## Equus caballus NFKB1 – nuclear factor of kappa light polypeptide gene enhancer in B-cells 1

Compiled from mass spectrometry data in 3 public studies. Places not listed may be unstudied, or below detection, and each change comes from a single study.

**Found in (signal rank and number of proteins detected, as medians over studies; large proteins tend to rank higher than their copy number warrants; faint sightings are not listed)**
* myofibroblasts — #1700 of 3200 (1 study)
* left atrium — #2200 of 3500 (2 studies, 1600 to 2700)
* right atrium — #2700 of 4800 (1 study)
* left ventricle — #2700 of 4500 (1 study)
* right ventricle — #2700 of 4600 (1 study)